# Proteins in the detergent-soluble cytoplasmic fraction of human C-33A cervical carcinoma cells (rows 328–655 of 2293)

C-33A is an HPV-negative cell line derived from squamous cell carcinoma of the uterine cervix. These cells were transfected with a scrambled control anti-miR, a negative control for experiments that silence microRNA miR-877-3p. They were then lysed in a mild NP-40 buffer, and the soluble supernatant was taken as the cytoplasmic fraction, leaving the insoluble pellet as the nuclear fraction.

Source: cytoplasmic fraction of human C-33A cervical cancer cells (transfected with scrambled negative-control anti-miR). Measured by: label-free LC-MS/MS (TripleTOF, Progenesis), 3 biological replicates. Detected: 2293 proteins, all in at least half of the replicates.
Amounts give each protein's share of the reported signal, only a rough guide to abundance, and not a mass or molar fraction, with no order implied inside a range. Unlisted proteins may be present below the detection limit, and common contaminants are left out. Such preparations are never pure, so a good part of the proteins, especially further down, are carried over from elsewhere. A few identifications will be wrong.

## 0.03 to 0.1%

| Gene | Accession | Protein name |
| --- | --- | --- |
| AASDHPPT | Q9NRN7 | L-aminoadipate-semialdehyde dehydrogenase-phosphopantetheinyl transferase |
| ACADVL | P49748 | Very long-chain specific acyl-CoA dehydrogenase, mitochondrial |
| ACAT2 | Q9BWD1 | Acetyl-CoA acetyltransferase, cytosolic |
| ACOT7/ACOT7L | O00154 | Cytosolic acyl coenzyme A thioester hydrolase |
| ADSL | P30566 | Adenylosuccinate lyase |
| ANP32E | Q9BTT0 | Acidic leucine-rich nuclear phosphoprotein 32 family member E |
| AP2A2 | O94973 | AP-2 complex subunit alpha-2 |
| AP2B1 | P63010 | AP-2 complex subunit beta |
| API5 | Q9BZZ5 | Apoptosis inhibitor 5 |
| APRT | P07741 | Adenine phosphoribosyltransferase |
| ARF3/ARF1 | P61204 | ADP-ribosylation factor 3 |
| ARPC1B | O15143 | Actin-related protein 2/3 complex subunit 1B |
| ASNS | P08243 | Asparagine synthetase [glutamine-hydrolyzing] |
| ATP1A1 | P05023 | Sodium/potassium-transporting ATPase subunit alpha-1 |
| ATP5PO | P48047 | ATP synthase peripheral stalk subunit OSCP, mitochondrial |
| BCAT2 | O15382 | Branched-chain-amino-acid aminotransferase, mitochondrial |
| BLVRA | P53004 | Biliverdin reductase A |
| BTF3 | P20290 | Transcription factor BTF3 |
| BZW1/PLG | Q7L1Q6 | eIF5-mimic protein 2 |
| CALU | O43852 | Calumenin |
| CAP1 | Q01518 | Adenylyl cyclase-associated protein 1 |
| CAPRIN1 | Q14444 | Caprin-1 |
| CAPZB | B1AK87 | Capping protein (Actin filament) muscle Z-line, beta, isoform CRA_a |
| CARMIL1 | Q5VZK9 | F-actin-uncapping protein LRRC16A |
| CBR1 | P16152 | Carbonyl reductase [NADPH] 1 |
| CCDC88C | Q9P219 | Protein Daple |
| CDC37 | Q16543 | Hsp90 co-chaperone Cdc37 |
| CDK1/CAMLG | P06493 | Cyclin-dependent kinase 1 |
| CFL2 | Q9Y281 | Cofilin-2 |
| CHORDC1 | Q9UHD1 | Cysteine and histidine-rich domain-containing protein 1 |
| CLIC4 | Q9Y696 | Chloride intracellular channel protein 4 |
| CNN2 | Q99439 | Calponin-2 |
| CNN3 | Q15417 | Calponin-3 |
| COPB1 | P53618 | Coatomer subunit beta |
| CSTB | P04080 | Cystatin-B |
| CTPS1 | P17812 | CTP synthase 1 |
| CTSD | P07339 | Cathepsin D |
| CYCS | P99999 | Cytochrome c |
| DBN1 | Q16643 | Drebrin |
| DDOST | P39656 | Dolichyl-diphosphooligosaccharide--protein glycosyltransferase 48 kDa subunit |
| DDX1 | Q92499 | ATP-dependent RNA helicase DDX1 |
| DDX17 | Q92841 | Probable ATP-dependent RNA helicase DDX17 |
| DDX6/TAF2/TRPC5 | P26196 | Probable ATP-dependent RNA helicase DDX6 |
| DHX15/COMMD8 | O43143 | ATP-dependent RNA helicase DHX15 |
| DLD | P09622 | Dihydrolipoyl dehydrogenase, mitochondrial |
| DNAJA2 | O60884 | DnaJ homolog subfamily A member 2 |
| DNAJB1 | P25685 | DnaJ homolog subfamily B member 1 |
| DNAJC9 | Q8WXX5 | DnaJ homolog subfamily C member 9 |
| DOCK7 | Q96N67 | Dedicator of cytokinesis protein 7 |
| DPYSL2 | Q16555 | Dihydropyrimidinase-related protein 2 |
| DRG1 | Q9Y295 | Developmentally-regulated GTP-binding protein 1 |
| ECH1 | Q13011 | Delta(3,5)-Delta(2,4)-dienoyl-CoA isomerase, mitochondrial |
| EDC4 | Q6P2E9 | Enhancer of mRNA-decapping protein 4 |
| EEF1B2 | P24534 | Elongation factor 1-beta |
| EEF1D/DNAH5 | P29692 | Elongation factor 1-delta |
| EFTUD2 | Q15029 | 116 kDa U5 small nuclear ribonucleoprotein component |
| EIF3G | O75821 | Eukaryotic translation initiation factor 3 subunit G |
| EIF3H | O15372 | Eukaryotic translation initiation factor 3 subunit H |
| EIF3M | Q7L2H7 | Eukaryotic translation initiation factor 3 subunit M |
| EIF4A3 | P38919 | Eukaryotic initiation factor 4A-III |
| EIF4G2/TTK/HAUS2 | P78344 | Eukaryotic translation initiation factor 4 gamma 2 |
| EIF4H | Q15056 | Eukaryotic translation initiation factor 4H |
| ELAVL1 | Q15717 | ELAV-like protein 1 |
| ERP29 | P30040 | Endoplasmic reticulum resident protein 29 |
| ETF1 | P62495 | Eukaryotic peptide chain release factor subunit 1 |
| ETFA | P13804 | Electron transfer flavoprotein subunit alpha, mitochondrial |
| FAM136A | C9J2Y4 | Protein FAM136A |
| FARSB/VIRMA | Q9NSD9 | Phenylalanine--tRNA ligase beta subunit |
| FDPS | P14324 | Farnesyl pyrophosphate synthase |
| FH | P07954 | Fumarate hydratase, mitochondrial |
| FKBP3 | Q00688 | Peptidyl-prolyl cis-trans isomerase FKBP3 |
| GANAB | Q14697 | Neutral alpha-glucosidase AB |
| GBE1 | Q04446 | 1,4-alpha-glucan-branching enzyme |
| GLO1 | Q04760 | Lactoylglutathione lyase |
| GLRX3 | O76003 | Glutaredoxin-3 |
| GLUD1 | P00367 | Glutamate dehydrogenase 1, mitochondrial |
| GMPS | P49915 | GMP synthase [glutamine-hydrolyzing] |
| GOT1 | P17174 | Aspartate aminotransferase, cytoplasmic |
| GPS1 | Q13098 | COP9 signalosome complex subunit 1 |
| GTF2I | P78347 | General transcription factor II-I |
| HADH | Q16836 | Hydroxyacyl-coenzyme A dehydrogenase, mitochondrial |
| HADHB | P55084 | Trifunctional enzyme subunit beta, mitochondrial |
| HARS1/REEP5 | P12081 | Histidine--tRNA ligase, cytoplasmic |
| HAT1 | O14929 | Histone acetyltransferase type B catalytic subunit |
| HDLBP | Q00341 | Vigilin |
| HNRNPA0 | Q13151 | Heterogeneous nuclear ribonucleoprotein A0 |
| HNRNPA3 | P51991 | Heterogeneous nuclear ribonucleoprotein A3 |
| HNRNPAB | Q99729 | Heterogeneous nuclear ribonucleoprotein A/B |
| HNRNPC | P07910 | Heterogeneous nuclear ribonucleoproteins C1/C2 |
| HNRNPDL | O14979 | Heterogeneous nuclear ribonucleoprotein D-like |
| HNRNPH1 | P31943 | Heterogeneous nuclear ribonucleoprotein H |
| HNRNPUL2 | Q1KMD3 | Heterogeneous nuclear ribonucleoprotein U-like protein 2 |
| HPRT1 | P00492 | Hypoxanthine-guanine phosphoribosyltransferase |
| HSD17B10 | Q99714 | 3-hydroxyacyl-CoA dehydrogenase type-2 |
| HSPH1 | Q92598 | Heat shock protein 105 kDa |
| HUWE1 | Q7Z6Z7 | E3 ubiquitin-protein ligase HUWE1 |
| IARS2 | Q9NSE4 | Isoleucine--tRNA ligase, mitochondrial |
| IDH1 | O75874 | Isocitrate dehydrogenase [NADP] cytoplasmic |
| IGF2BP1 | Q9NZI8 | Insulin-like growth factor 2 mRNA-binding protein 1 |
| IMMT | Q16891 | MICOS complex subunit MIC60 |
| IPO4 | Q8TEX9 | Importin-4 |
| KHDRBS1 | Q07666 | KH domain-containing, RNA-binding, signal transduction-associated protein 1 |
| KIF5B | P33176 | Kinesin-1 heavy chain |
| KNDC1 | Q76NI1 | Kinase non-catalytic C-lobe domain-containing protein 1 |
| LAP3 | P28838 | Cytosol aminopeptidase |
| LMAN1 | P49257 | Protein ERGIC-53 |
| LRRC47 | Q8N1G4 | Leucine-rich repeat-containing protein 47 |
| MAP1B | P46821 | Microtubule-associated protein 1B |
| MAP2 | P11137 | Microtubule-associated protein 2 |
| MAPRE1 | Q15691 | Microtubule-associated protein RP/EB family member 1 |
| MATR3 | P43243 | Matrin-3 |
| MCM4 | P33991 | DNA replication licensing factor MCM4 |
| MCM6 | Q14566 | DNA replication licensing factor MCM6 |
| ME2 | P23368 | NAD-dependent malic enzyme, mitochondrial |
| MSN | P26038 | Moesin |
| MT-CO2 | P00403 | Cytochrome c oxidase subunit 2 |
| NAA15 | Q9BXJ9 | N-alpha-acetyltransferase 15, NatA auxiliary subunit |
| NAP1L4 | Q99733 | Nucleosome assembly protein 1-like 4 |
| NLRP2 | Q9NX02 | NACHT, LRR and PYD domains-containing protein 2 |
| NONO | Q15233 | Non-POU domain-containing octamer-binding protein |
| NSUN2 | Q08J23 | RNA cytosine C(5)-methyltransferase NSUN2 |
| NT5C2 | P49902 | Cytosolic purine 5'-nucleotidase |
| NT5DC1 | Q5TFE4 | 5'-nucleotidase domain-containing protein 1 |
| NUTF2 | P61970 | Nuclear transport factor 2 |
| OGT | O15294 | UDP-N-acetylglucosamine--peptide N-acetylglucosaminyltransferase 110 kDa subunit |
| PABPC4 | Q13310 | Polyadenylate-binding protein 4 |
| PAFAH1B2 | P68402 | Platelet-activating factor acetylhydrolase IB subunit alpha2 |
| PAFAH1B3 | Q15102 | Platelet-activating factor acetylhydrolase IB subunit alpha1 |
| PDCD6IP | Q8WUM4 | Programmed cell death 6-interacting protein |
| PFAS | O15067 | Phosphoribosylformylglycinamidine synthase |
| PMPCA | Q10713 | Mitochondrial-processing peptidase subunit alpha |
| PPA2 | Q9H2U2 | Inorganic pyrophosphatase 2, mitochondrial |
| PPP1R12A | O14974 | Protein phosphatase 1 regulatory subunit 12A |
| PPP2CA/PPP2CB | P67775 | Serine/threonine-protein phosphatase 2A catalytic subunit alpha isoform |
| PPT1 | P50897 | Palmitoyl-protein thioesterase 1 |
| PRDX4 | Q13162 | Peroxiredoxin-4 |
| PRDX5 | P30044 | Peroxiredoxin-5, mitochondrial |
| PREP | P48147 | Prolyl endopeptidase |
| PRPF19 | Q9UMS4 | Pre-mRNA-processing factor 19 |
| PSMA3 | P25788 | Proteasome subunit alpha type-3 |
| PSMA5 | P28066 | Proteasome subunit alpha type-5 |
| PSMB2 | P49721 | Proteasome subunit beta type-2 |
| PSMB3 | P49720 | Proteasome subunit beta type-3 |
| PSMB6 | P28072 | Proteasome subunit beta type-6 |
| PSMC1 | P62191 | 26S proteasome regulatory subunit 4 |
| PSMC6 | P62333 | 26S proteasome regulatory subunit 10B |
| PSMD5 | Q16401 | 26S proteasome non-ATPase regulatory subunit 5 |
| PSMD6 | Q15008 | 26S proteasome non-ATPase regulatory subunit 6 |
| PSMD7 | P51665 | 26S proteasome non-ATPase regulatory subunit 7 |
| PSME4 | Q14997 | Proteasome activator complex subunit 4 |
| PSPC1 | Q8WXF1 | Paraspeckle component 1 |
| PYGB | P11216 | Glycogen phosphorylase, brain form |
| QARS1 | P47897 | Glutamine--tRNA ligase |
| QNG1 | Q5T6V5 | Queuosine 5'-phosphate N-glycosylase/hydrolase |
| RAB11B | Q15907 | Ras-related protein Rab-11B |
| RAB14/RAB4A/RAB4B/… | P61106 | Ras-related protein Rab-14 |
| RAB2A | P61019 | Ras-related protein Rab-2A |
| RAB7A | P51149 | Ras-related protein Rab-7a |
| RAD23B/RAD23A | P54727 | UV excision repair protein RAD23 homolog B |
| RCC2 | Q9P258 | Protein RCC2 |
| RHOA/RHOC/RHOT2/… | P61586 | Transforming protein RhoA |
| RPL19 | P84098 | Large ribosomal subunit protein eL19 |
| RPL22L1 | Q6P5R6 | Ribosomal protein eL22-like |
| RPLP1 | P05386 | Large ribosomal subunit protein P1 |
| RPLP2 | P05387 | Large ribosomal subunit protein P2 |
| RPS15A | P62244 | Small ribosomal subunit protein uS8 |
| RPS18 | P62269 | Small ribosomal subunit protein uS13 |
| RPS19 | P39019 | Small ribosomal subunit protein eS19 |
| RPS23 | P62266 | Small ribosomal subunit protein uS12 |
| RPS25 | P62851 | Small ribosomal subunit protein eS25 |
| RPS26/RPS26P11 | P62854 | Small ribosomal subunit protein eS26 |
| RTN3 | O95197 | Reticulon-3 |
| RTRAF | Q9Y224 | RNA transcription, translation and transport factor protein |
| SAE1 | Q9UBE0 | SUMO-activating enzyme subunit 1 |
| SEMA3D | O95025 | Semaphorin-3D |
| SEPTIN2 | Q15019 | Septin-2 |
| SERBP1 | Q8NC51 | SERPINE1 mRNA-binding protein 1 |
| SERPINH1 | P50454 | Serpin H1 |
| SF3A1 | Q15459 | Splicing factor 3A subunit 1 |
| SHMT2 | P34897 | Serine hydroxymethyltransferase, mitochondrial |
| SLC25A5 | P05141 | ADP/ATP translocase 2 |
| SLC3A2 | P08195 | Amino acid transporter heavy chain SLC3A2 |
| SMCO2/TREML2 | A6NFE2 | Single-pass membrane and coiled-coil domain-containing protein 2 |
| SND1 | Q7KZF4 | Staphylococcal nuclease domain-containing protein 1 |
| SNRPB/SNRPN | P14678 | Small nuclear ribonucleoprotein-associated proteins B and B' |
| SNRPD1 | P62314 | Small nuclear ribonucleoprotein Sm D1 |
| SNRPD2 | P62316 | Small nuclear ribonucleoprotein Sm D2 |
| SNX3 | O60493 | Sorting nexin-3 |
| SRM | P19623 | Spermidine synthase |
| SRRM2 | Q9UQ35 | Serine/arginine repetitive matrix protein 2 |
| SRSF2/SRSF8 | Q01130 | Serine/arginine-rich splicing factor 2 |
| SRSF3 | P84103 | Serine/arginine-rich splicing factor 3 |
| SSBP1 | Q04837 | Single-stranded DNA-binding protein, mitochondrial |
| SSPOP | A2VEC9 | SCO-spondin |
| STAU1 | O95793 | Double-stranded RNA-binding protein Staufen homolog 1 |
| STOML2 | Q9UJZ1 | Stomatin-like protein 2, mitochondrial |
| TBCA | O75347 | Tubulin-specific chaperone A |
| TBRG4 | Q969Z0 | FAST kinase domain-containing protein 4 |
| TFRC | P02786 | Transferrin receptor protein 1 |
| TLN1 | Q9Y490 | Talin-1 |
| TNPO1/AKAP11 | Q92973 | Transportin-1 |
| TPT1 | P13693 | Translationally-controlled tumor protein |
| TTN/CTIF/POP7/… | Q8WZ42 | Titin |
| TUBA1A/TUBA3E | Q71U36 | Tubulin alpha-1A chain |
| TUBA1C | Q9BQE3 | Tubulin alpha-1C chain |
| TUBB6 | Q9BUF5 | Tubulin beta-6 chain |
| TXNL1 | O43396 | Thioredoxin-like protein 1 |
| U2AF2 | P26368 | Splicing factor U2AF 65 kDa subunit |
| UBE2L3 | P68036 | Ubiquitin-conjugating enzyme E2 L3 |
| UBE2N | P61088 | Ubiquitin-conjugating enzyme E2 N |
| UBE2V1 | Q13404 | Ubiquitin-conjugating enzyme E2 variant 1 |
| UPF1 | Q92900 | Regulator of nonsense transcripts 1 |
| UQCRC1 | P31930 | Cytochrome b-c1 complex subunit 1, mitochondrial |
| USP14 | P54578 | Ubiquitin carboxyl-terminal hydrolase 14 |
| USP5 | P45974 | Ubiquitin carboxyl-terminal hydrolase 5 |
| VAT1 | Q99536 | Synaptic vesicle membrane protein VAT-1 homolog |
| VDAC3 | Q9Y277 | Non-selective voltage-gated ion channel VDAC3 |
| VPS35 | Q96QK1 | Vacuolar protein sorting-associated protein 35 |
| VTA1 | Q9NP79 | Vacuolar protein sorting-associated protein VTA1 homolog |
| WDR81 | Q562E7 | WD repeat-containing protein 81 |
| WDR82 | Q6UXN9 | WD repeat-containing protein 82 |
| XPO5 | Q9HAV4 | Exportin-5 |
| XPO6 | Q96QU8 | Exportin-6 |
| YBX1 | P67809 | Y-box-binding protein 1 |
| YWHAB | P31946 | 14-3-3 protein beta/alpha |

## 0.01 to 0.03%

| Symbol | Accession | Protein name |
| --- | --- | --- |
| ACAA2 | P42765 | 3-ketoacyl-CoA thiolase, mitochondrial |
| ACTR1A | P61163 | Alpha-centractin |
| AKR7A2 | O43488 | Aflatoxin B1 aldehyde reductase member 2 |
| ANP32A | P39687 | Acidic leucine-rich nuclear phosphoprotein 32 family member A |
| AP1G1 | O43747 | AP-1 complex subunit gamma-1 |
| ARCN1 | P48444 | Coatomer subunit delta |
| ATP5F1C | P36542 | ATP synthase F(1) complex subunit gamma, mitochondrial |
| BRD4/BRD3 | O60885 | Bromodomain-containing protein 4 |
| CAPZA1 | P52907 | F-actin-capping protein subunit alpha-1 |
| CAT | P04040 | Catalase |
| CBX3 | Q13185 | Chromobox protein homolog 3 |
| CNOT10 | Q9H9A5 | CCR4-NOT transcription complex subunit 10 |
| COPG2 | Q9UBF2 | Coatomer subunit gamma-2 |
| COPS4 | Q9BT78 | COP9 signalosome complex subunit 4 |
| DCTN2 | Q13561 | Dynactin subunit 2 |
| DDT/DDTL | P30046 | D-dopachrome decarboxylase |
| DDX46 | Q7L014 | Probable ATP-dependent RNA helicase DDX46 |
| DPP3 | Q9NY33 | Dipeptidyl peptidase 3 |
| DYNC1LI1 | Q9Y6G9 | Cytoplasmic dynein 1 light intermediate chain 1 |
| DYNLL1/DYNLL2 | P63167 | Dynein light chain 1, cytoplasmic |
| EIF2S2 | P20042 | Eukaryotic translation initiation factor 2 subunit 2 |
| EIF3F | O00303 | Eukaryotic translation initiation factor 3 subunit F |
| EIF4B | P23588 | Eukaryotic translation initiation factor 4B |
| EIF4E | P06730 | Eukaryotic translation initiation factor 4E |
| EIF5 | P55010 | Eukaryotic translation initiation factor 5 |
| ELOB | Q15370 | Elongin-B |
| ELP1 | O95163 | Elongator complex protein 1 |
| EWSR1 | Q01844 | RNA-binding protein EWS |
| FEN1 | P39748 | Flap endonuclease 1 |
| GAMT | Q14353 | Guanidinoacetate N-methyltransferase |
| GDI1 | P31150 | Rab GDP dissociation inhibitor alpha |
| GET3 | O43681 | ATPase GET3 |
| GSTO1 | P78417 | Glutathione S-transferase omega-1 |
| H2BC12L/H2BC12/H2BC5/… | P57053 | Histone H2B type F-S |
| HDGF | P51858 | Hepatoma-derived growth factor |
| HNRNPUL1 | Q9BUJ2 | Heterogeneous nuclear ribonucleoprotein U-like protein 1 |
| HSPA4L | O95757 | Heat shock 70 kDa protein 4L |
| HYOU1 | Q9Y4L1 | Hypoxia up-regulated protein 1 |
| IDH2 | P48735 | Isocitrate dehydrogenase [NADP], mitochondrial |
| KDM1A | O60341 | Lysine-specific histone demethylase 1A |
| KTN1 | Q86UP2 | Kinectin |
| LARP1 | Q6PKG0 | La-related protein 1 |
| LONP1 | P36776 | Lon protease homolog, mitochondrial |
| NAMPT | P43490 | Nicotinamide phosphoribosyltransferase |
| NCAPD2 | Q15021 | Condensin complex subunit 1 |
| NDUFS1 | P28331 | NADH-ubiquinone oxidoreductase 75 kDa subunit, mitochondrial |
| NUDT21 | O43809 | Cleavage and polyadenylation specificity factor subunit 5 |
| PAPSS1 | O43252 | Bifunctional 3'-phosphoadenosine 5'-phosphosulfate synthase 1 |
| PCNT | O95613 | Pericentrin |
| PDHB | P11177 | Pyruvate dehydrogenase E1 component subunit beta, mitochondrial |
| PGLS | O95336 | 6-phosphogluconolactonase |
| PGM1 | P36871 | Phosphoglucomutase-1 |
| POR | P16435 | NADPH--cytochrome P450 reductase |
| PPP4R3B | Q5MIZ7 | Serine/threonine-protein phosphatase 4 regulatory subunit 3B |
| PRMT5 | O14744 | Protein arginine N-methyltransferase 5 |
| PRPF8 | Q6P2Q9 | Pre-mRNA-processing-splicing factor 8 |
| PSMB4 | P28070 | Proteasome subunit beta type-4 |
| PSMB7 | Q99436 | Proteasome subunit beta type-7 |
| PSMD8 | P48556 | 26S proteasome non-ATPase regulatory subunit 8 |
| PSME1 | Q06323 | Proteasome activator complex subunit 1 |
| PSME3/IMPA2 | P61289 | Proteasome activator complex subunit 3 |
| PTPA | Q15257 | Serine/threonine-protein phosphatase 2A activator |
| RANGAP1 | P46060 | Ran GTPase-activating protein 1 |
| RAP1B | P61224 | Ras-related protein Rap-1b |
| RBM4 | Q9BWF3 | RNA-binding protein 4 |
| RECQL/MIA2/ZFP91 | P46063 | ATP-dependent DNA helicase Q1 |
| RNPEP | Q9H4A4 | Aminopeptidase B |
| RPA1 | P27694 | Replication protein A 70 kDa DNA-binding subunit |
| RPL31 | P62899 | Large ribosomal subunit protein eL31 |
| RPN2 | P04844 | Dolichyl-diphosphooligosaccharide--protein glycosyltransferase subunit 2 |
| RPS21 | P63220 | Small ribosomal subunit protein eS21 |
| RPS27/RPS27L | P42677 | Small ribosomal subunit protein eS27 |
| RPS28 | P62857 | Small ribosomal subunit protein eS28 |
| RUBCN | Q92622 | Run domain Beclin-1-interacting and cysteine-rich domain-containing protein |
| SEC24C | P53992 | Protein transport protein Sec24C |
| SEC31A | O94979 | Protein transport protein Sec31A |
| SEPTIN7 | Q16181 | Septin-7 |
| SF3B2 | Q13435 | Splicing factor 3B subunit 2 |
| SFXN1 | Q9H9B4 | Sideroflexin-1 |
| SHMT1 | P34896 | Serine hydroxymethyltransferase, cytosolic |
| SMC2 | O95347 | Structural maintenance of chromosomes protein 2 |
| SMC3/SKIC3 | Q9UQE7 | Structural maintenance of chromosomes protein 3 |
| SNRPD3 | P62318 | Small nuclear ribonucleoprotein Sm D3 |
| SPTLC1 | O15269 | Serine palmitoyltransferase 1 |
| SRRM1 | Q8IYB3 | Serine/arginine repetitive matrix protein 1 |
| STXBP1 | P61764 | Syntaxin-binding protein 1 |
| SUB1 | P53999 | Activated RNA polymerase II transcriptional coactivator p15 |
| SYNCRIP/ATG16L1/MLST8/… | O60506 | Heterogeneous nuclear ribonucleoprotein Q |
| TBL1X/TBL1XR1/TBL1Y | O60907 | F-box-like/WD repeat-containing protein TBL1X |
| TOMM34 | Q15785 | Mitochondrial import receptor subunit TOM34 |
| TTC21A | Q8NDW8 | Tetratricopeptide repeat protein 21A |
| TTLL12 | Q14166 | Tubulin--tyrosine ligase-like protein 12 |
| TXNDC17 | Q9BRA2 | Thioredoxin domain-containing protein 17 |
| TXNRD1 | Q16881 | Thioredoxin reductase 1, cytoplasmic |
| UBE2D3/UBE2D2/UBE2D1 | P61077 | Ubiquitin-conjugating enzyme E2 D3 |
| UBE2I | P63279 | SUMO-conjugating enzyme UBC9 |
| UBE2M | P61081 | NEDD8-conjugating enzyme Ubc12 |
| USP47 | Q96K76 | Ubiquitin carboxyl-terminal hydrolase 47 |
| VARS1 | P26640 | Valine--tRNA ligase |
| WARS1 | P23381 | Tryptophan--tRNA ligase, cytoplasmic |
| YARS1/CUX2 | P54577 | Tyrosine--tRNA ligase, cytoplasmic |
| YWHAG | P61981 | 14-3-3 protein gamma |
| ZC3H14 | Q6PJT7 | Zinc finger CCCH domain-containing protein 14 |